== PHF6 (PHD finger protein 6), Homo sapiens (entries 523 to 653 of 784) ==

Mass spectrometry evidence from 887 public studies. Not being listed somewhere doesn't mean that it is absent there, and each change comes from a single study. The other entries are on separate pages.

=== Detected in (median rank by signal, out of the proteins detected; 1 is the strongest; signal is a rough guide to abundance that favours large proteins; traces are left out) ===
- enteroids  no. 4200 of 6300 (1 study)
- COR-L24 cells  no. 5000 of 8500 (1 study)
- pancreas  no. 4300 of 6200 (1 study)
- skin organoid epidermis  no. 4600 of 7100 (1 study)
- iPSC-derived endothelial cells  no. 4600 of 6700 (1 study)
- jejunal enteroids  no. 4700 of 6700 (1 study)
- TT cells  no. 5300 of 8100 (1 study)
- prefrontal cortex  no. 5500 of 8500 (1 study)

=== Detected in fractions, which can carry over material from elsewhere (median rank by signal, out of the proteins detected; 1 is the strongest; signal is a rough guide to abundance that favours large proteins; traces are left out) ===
- K562 cells, lysosomes  no. 120 of 3700 (1 study)
- HAP1 cells, nucleus  no. 170 of 2400 (1 study)
- KBM-7 cells, chromatin  no. 220 of 3200 (1 study)
- BEL-1 cells, cell surface  no. 290 of 2300 (1 study)
- SU-DHL-5 cells, chromatin  no. 370 of 3400 (1 study)
- MOLM-13 cells, mitochondria  no. 310 of 2100 (1 study)
- REH cells, nucleus  no. 260 of 1400 (1 study)
- HEK293 cells, chromatin  no. 480 of 4500 (1 study)
- HEK293 cells, nucleus  no. 260 of 1200 (1 study)
- KOPN-8 cells, cell surface  no. 350 of 2100 (1 study)
- K562 cells, lysosomal insoluble fraction  no. 530 of 3600 (1 study)
- HEK293 cells, nucleoplasm  no. 560 of 3700 (2 studies, 370 to 760)
- HEK293T cells, gel filtration complex fractions  no. 390 of 1500 (1 study)
- RPE1 cells, DNA-protein cross-links  no. 480 of 2200 (1 study)
- HEK293T cells, mitochondria  no. 530 of 2700 (1 study)
- naive pluripotent stem cells, chromatin  no. 790 of 5600 (1 study)
- Jurkat cells, nucleus  no. 470 of 1900 (1 study)
- HEK293 cells, Sarkosyl-soluble fraction  no. 630 of 3300 (1 study)
- HCT116 cells, nucleus  no. 560 of 2700 (1 study)
- kidney organoids, cellular fraction  no. 730 of 4100 (1 study)
- REH cells, cell surface  no. 540 of 2300 (1 study)
- RS4;11 cells, cell surface  no. 610 of 2600 (1 study)
- SEM cells, cell surface  no. 590 of 2400 (1 study)
- HEK293F cells, nucleus  no. 870 of 5100 (1 study)
- LNCaP cells, extracellular vesicles  no. 770 of 3800 (1 study)
- HEK293 cells, cytosol  no. 820 of 3500 (1 study)
- BV-173 cells, cell surface  no. 700 of 2500 (1 study)
- U2OS cells, nucleus  no. 830 of 3100 (1 study)
- BEAS-2B cells, nucleus  no. 950 of 3600 (1 study)
- kidney organoids, extracellular matrix  no. 950 of 3500 (1 study)
- MDA-MB-231 cells, nucleus  no. 1100 of 4600 (1 study)
- RPE1 cells, chromatin  no. 1100 of 4600 (1 study)
- BLaER1 cells, chromatin  no. 1200 of 4800 (1 study)
- Huh7 cells, cytoplasm  no. 1300 of 5700 (1 study)
- Huh7 cells, nucleus  no. 1100 of 4200 (1 study)
- K562 cells, NP-40-soluble fraction  no. 1300 of 5400 (1 study)
- HEK293T cells, microsomes  no. 1600 of 6400 (1 study)
- fibroblasts, nucleus  no. 1800 of 6600 (1 study)
- fibroblasts, nucleus (Homo sapiens with Murine respirovirus)  no. 1800 of 6600 (1 study)
- glioblastoma cells, mitochondria-associated membranes  no. 2100 of 7500 (1 study)

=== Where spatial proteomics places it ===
- nucleus  U2OS cells, NCI-H1975 cells, NCI-H2009 cells, Flp-In 293 cells, HEK293 cells, SGBS adipocytes, SGBS preadipocytes, CFBE41o- cells
- high-density nucleosol, including ribosome  HCC827 cells, MCF7 cells, NCI-H322 cells, U251 cells

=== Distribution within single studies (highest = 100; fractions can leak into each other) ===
- BT-20 cells 100, SUM149PT cells 73, CAL-51 cells 57, HCC1143 cells 57, down to HCC1419 cells 40
- embryoid bodies 100, induced pluripotent stem cells 47, foreskin fibroblasts 22
- embryoid bodies 100, embryonic stem cells 68, foreskin fibroblasts 43
- embryonic stem cells 100, embryoid bodies 92, foreskin fibroblasts 57
- BEL-1 cells cell surface 100, KOPN-8 cells cell surface 87, REH cells cell surface 56, RS4;11 cells cell surface 48, down to TOM-1 cells cell surface 19
- Kasumi-1 cells 100, RS4;11 cells 79, SIG-M5 cells 77, UT-7 cells 76, down to THP-1 cells 28
- KYSE-270 cells 100, SU.86.86 cells 43, COR-L24 cells 38, TT cells 26
- HEK293T cells 100, Jurkat cells 86, SK-N-AS cells 46, CAL-33 cells 30
- HEK293T cells 100, HCT116 cells 50, RPE1 cells 38, U2OS cells 38
- K562 cells 100, LPS141 cells 97, Jurkat cells 96, NCI-H1975 cells 93, down to MCF7 cells 30
- PANC-1 cells 100, MIA PaCa-2 cells 81, AsPC-1 cells 71, SW1990 cells 56, down to HPAC cells 36
- PANC-1 cells 100, PANC-1 and stellate cell co-culture 72, pancreatic stellate cells 18
- PANC-1 cells 100, PANC-1 and stellate cell co-culture 94, pancreatic stellate cells 41
- fractions of neural stem cells: nucleus 100, cytosol 39, whole 36
- MOLM-16 cells 100, K562 cells 67, NOMO-1 cells 26
- fractions of HEK293T cells: whole 100, microsomes 93, REEP5-positive ER membrane vesicles 51

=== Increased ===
- ITM2B knockdown vs control [migrasomes purified from human 786-O renal carcinoma cells]: 1.7x (n=3)
- gefitinib (48 h) vs untreated, both with BCL6 siRNA [human A431 epidermoid carcinoma cells]: 1.3x (n=3)
- second-passage xenograft vs primary sample [FACS-purified hCD45+ hCD33+ leukemic blasts from acute myeloid leukemia]: quantified only in Xenograft P2 (n=5)
- EBV infection (4 days) vs uninfected [primary B cells isolated from human peripheral blood and cultured]: 1.6x (n=3)
- EBV infection (7 days) vs uninfected [primary B cells isolated from human peripheral blood and cultured]: 1.7x (n=3)
- EBV infection (14 days) vs uninfected [primary B cells isolated from human peripheral blood and cultured]: 1.4x (n=3)
- BT-549 triple-negative breast cancer cells vs non-tumorigenic MCF-10A cells [human BT-549 breast cancer cells vs human MCF-10A breast epithelial cells]: 9.4x (n=9)
- colorectal cancer tumor vs adjacent normal tissue [colon tissue from colorectal cancer patients]: 3.4x (n=45)
- cortical organoids (IDMA medium) vs undifferentiated iPSCs [10-week cortical organoids differentiated from human induced pluripotent stem cells vs human induced pluripotent stem cells (UCLiOO017-A-1 line)]: 1.9x (n=3)
- embryoid bodies vs iPSCs [embryoid bodies differentiated from human hi12 iPSCs vs human hi12 induced pluripotent stem cells]: 2.1x (n=3)
- embryoid body differentiation vs undifferentiated stem cells [embryoid bodies differentiated from human H9 embryonic stem cells vs human H9 embryonic stem cells]: 1.5x (n=3)
- heat shock vs control [crude chromatin fraction of human HEK293 cells]: 2.9x (n=3)
- heat shock followed by recovery vs control [crude chromatin fraction of human HEK293 cells]: 2.5x (n=3)
- MRPS27 knockout vs wild type [human HEK293 cells]: 1.8x (n=4)
- 50 µM mitragynine (24 h) vs DMSO vehicle [human HT-29 colorectal adenocarcinoma cells]: 1.8x (n=5)
- ATG12 knockout vs wild type [day-12 induced neurons derived from human H9 embryonic stem cells]: 1.4x (n=3)
- iPSC 201B7 vs parental dermal fibroblasts [human induced pluripotent stem cells 201B7 vs human dermal fibroblasts HDF1388 in culture]: 2.5x (n=3)
- day 3 of neuronal differentiation vs undifferentiated iPSCs [human KOLF2.1J iPSCs differentiated into neurons in culture]: 1.8x (n=5)
- day 1 vs day 0 of doxycycline-induced NGN3 differentiation [human NGN3-inducible iPSC-derived neurons (NGN3m line) differentiated in culture]: 1.5x (n=3)
- day 3 vs day 0 of doxycycline-induced NGN3 differentiation [human NGN3-inducible iPSC-derived neurons (NGN3m line) differentiated in culture]: 1.6x (n=3)
- HSV-1 (MOI 1, 5 days) vs mock infection [human iPSC-derived (KOLF2.1J) neurons differentiated for 21 days]: 1.5x (n=3)
- hepatocellular carcinoma tumor vs adjacent non-tumor tissue [liver tissue from patients with hepatocellular carcinoma]: 2.6x (n=124)
- lymphocyte-rich hepatocellular carcinoma vs adjacent normal tissue [formalin-fixed paraffin-embedded liver tissue from patients with hepatocellular carcinoma]: 1.7x (n=13)
- hepatocellular carcinoma tumor vs adjacent non-tumorous liver [immune cell-depleted cell pellets (tumor, hepatocyte and stromal cells) from liver tissue of patients with hepatocellular carcinoma]: 1.9x (n=29)
- lung tumor vs normal tumor-adjacent tissue [lung tissue of non-small cell lung cancer patients]: 1.7x (n=25)
- squamous cell carcinoma vs adenocarcinoma [early-stage non-small cell lung cancer tumours]: 1.3x (n=32)
- large cell neuroendocrine carcinoma vs adenocarcinoma [early-stage non-small cell lung cancer tumours]: 1.8x (n=10)
- STARD7 shRNA knockdown vs control shRNA [human MCF7 breast cancer cells]: 1.9x (n=3)
- long-term estrogen-deprived (LTED) vs parental, both serum-starved and unstimulated [human MCF7 breast cancer cells]: 1.6x (n=3)
- long-term estrogen deprivation vs parental regular medium [human MCF7 breast cancer cells]: 1.6x (n=3)
- MDA-MB-231 triple-negative breast cancer cells vs non-tumorigenic MCF-10A cells [human MDA-MB-231 breast cancer cells vs human MCF-10A breast epithelial cells]: 4x (n=9)
- day 21 neural stem cells vs day 0 iPSCs [3D neural stem cell spheroids derived from human SBAD2 iPSCs by neural induction vs human SBAD2 induced pluripotent stem cells]: 2.4x (n=5)
- 48 h after enzymatic dissociation vs undissociated monolayer [human induced pluripotent stem cell-derived retinal pigment epithelium monolayers]: 1.5x (n=3)
- 4 days vs 0 min of differentiation [human pluripotent stem cells differentiating into cerebral organoids]: 1.9x (n=4)
- 8 days vs 0 min of differentiation [human pluripotent stem cells differentiating into cerebral organoids]: 1.9x (n=4)
- chronic vs acute stimulation at day 8 [in vitro stimulated primary human T cells]: 2.3x (n=3)
- Semliki Forest virus infection vs mock [human THP-1 cells]: 2x (n=4)
- 1 nM R1881 for 14 h vs DMSO [human VCaP prostate cancer cells after 2 days in hormone-deprived medium]: 1.7x (n=3)

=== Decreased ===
- 6 Gy irradiation (48 h) vs untreated, in PBRM1 knockout cells [human 1BR3-hTERT immortalized fibroblasts]: 1.4x (n=2)
- dBET6-resistant vs parental [human A1847 ovarian cancer cells]: 1.9x (n=4)
- TGS1 knockdown vs control shRNA [human acute myeloid leukaemia cells]: 1.9x (n=3)
- osteogenic induction for 14 days vs growth medium (day 0), mock control cells [human ASC/TERT1 adipose-derived mesenchymal stem cells carrying an empty vector]: 1.6x (n=3)
- 24 h after induction vs uninduced, both DMSO vehicle [chromatin fraction of human BLaER1 cells]: 1.8x (n=3)
- day 70 vs day 0 of differentiation [human cerebral organoids derived from stem cells]: 1.4x (n=4)
- day 120 vs day 0 of differentiation [human cerebral organoids derived from stem cells]: 1.7x (n=4)
- differentiated cells vs stem cells [differentiated epithelial cells of human colon organoids grown in vitro vs stem cells of human colon organoids grown in vitro]: 1.5x (n=3)
- p53 and p62 double knockdown vs control shRNA [cultured human cancer cells carrying mutant p53 R273H]: 1.6x (n=2)
- CHIP knockout vs wild type, both treated with 17-AAG [human cultured cell line]: 1.6x (n=3)
- 60 days of differentiation vs undifferentiated stem cells [human neocortex-derived neuroepithelial stem cell cultures]: 1.6x (n=3)
- 90 days of differentiation vs undifferentiated stem cells [human neocortex-derived neuroepithelial stem cell cultures]: 1.8x (n=3)
- BRG1 knockout after 8 months vs early time point [human HCT116 colorectal cancer cells]: 1.4x (n=2)
- auranofin vs untreated control [human HCT116 colorectal carcinoma cells]: 1.6x (n=3)
- AIFM1 knockout vs wild type [AIFM1 complex size-exclusion fractions (100-200 kDa) of lysates from human HEK293T cells]: 3.2x (n=4)
- day 12 of hepatogenic differentiation vs day 0 undifferentiated [human induced pluripotent stem cells undergoing hepatogenic differentiation]: 5.5x (n=4)
- miR-940 overexpression vs control pre-miR transfection [human HT-1080 fibrosarcoma cells]: 1.6x (n=4)
- Inflachromene (5 days) vs untreated [proliferative early-passage human IMR90 lung fibroblasts]: 1.7x (n=3)
- serum starvation (0.01% FBS, 1 day) vs complete medium [proliferative early-passage human IMR90 lung fibroblasts]: 1.5x (n=3)
- induced hepatocytes vs iPSCs, both control [induced hepatocytes differentiated from human iPSCs in culture vs human induced pluripotent stem cells]: 2.4x (n=5)
- Ngn2-induced neurons (18 days) vs hiPSCs [human hiPSC-derived Ngn2-induced neurons vs human hiPSCs]: 3x (n=2)
- day 1 vs day 0 of neuronal differentiation [H9 human embryonic stem cells differentiating into induced neurons by NGN2 induction]: 2.1x (n=2)
- day 2 vs day 0 of neuronal differentiation [H9 human embryonic stem cells differentiating into induced neurons by NGN2 induction]: 2.7x (n=2)
- day 4 vs day 0 of neuronal differentiation [H9 human embryonic stem cells differentiating into induced neurons by NGN2 induction]: 1.7x (n=2)
- day 8 vs day 0 of neuronal differentiation [H9 human embryonic stem cells differentiating into induced neurons by NGN2 induction]: 2.7x (n=2); this study has 2 more such comparisons
- 9 days of differentiation vs undifferentiated iPSCs [human iPSC-derived NGN2-induced glial-free excitatory neurons (igNeurons) differentiated from iPSCs]: 2.3x (n=3)
- day 40 neurons vs undifferentiated iPSCs [human iPSC-derived NGN2-induced glial-free excitatory neurons (igNeurons) differentiated from iPSCs]: 11x (n=3)